Title: Metabolites identified in Eggerthella lenta DSM 2243 cell extracts from defined-medium culture

Eggerthella lenta is a common human gut Actinobacterium that does not use sugars and instead draws energy from breaking down arginine. Cells of the type strain were grown anaerobically in a defined medium, some with arginine replaced by its 13C6-labelled form. Cell pellets were collected at several points during growth and extracted by sonication in cold methanol, and the extracts were analysed by HILIC LC-MS/MS. Compounds were named by matching fragment spectra to libraries, so the list is short and leaves out many common metabolites.

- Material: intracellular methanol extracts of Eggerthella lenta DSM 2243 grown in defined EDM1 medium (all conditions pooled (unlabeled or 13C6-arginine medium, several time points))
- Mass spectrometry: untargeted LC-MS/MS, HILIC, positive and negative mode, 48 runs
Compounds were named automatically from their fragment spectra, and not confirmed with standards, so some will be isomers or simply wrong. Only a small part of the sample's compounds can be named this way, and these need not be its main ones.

Glutamic acid: seen in 18 of 48 runs; Adenosine: seen in 9 of 48 runs; Pyroglutamic acid: seen in 9 of 48 runs; 5'-Methylthioadenosine: seen in 6 of 48 runs; N-Acetylglutamic acid: seen in 5 of 48 runs.

Several of the identified compounds belong to amino-acid and nucleoside metabolism. N-acetylglutamic acid is an early intermediate on the route from glutamate to ornithine and arginine, and 5'-methylthioadenosine is released when S-adenosylmethionine is used to make polyamines. Pyroglutamic acid can arise from glutamate or glutamine during sample handling and analysis, so its level may not reflect what was in the cells.